**lysA (Diaminopimelate decarboxylase), Helicobacter pylori**

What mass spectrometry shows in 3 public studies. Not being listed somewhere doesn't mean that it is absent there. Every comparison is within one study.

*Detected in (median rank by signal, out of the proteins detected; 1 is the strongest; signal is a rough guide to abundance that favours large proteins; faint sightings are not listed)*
cultured cells — no. 700 of 1100 (3 studies, 520 to 1000)

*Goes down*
trypsin shaving vs no trypsin, 10 min, unfixed cells, in shaving supernatant of live Helicobacter pylori strain J99 cells: 1.7× (n=4)
trypsin shaving vs no trypsin, 20 min, unfixed cells, in shaving supernatant of live Helicobacter pylori strain J99 cells: 1.5× (n=4)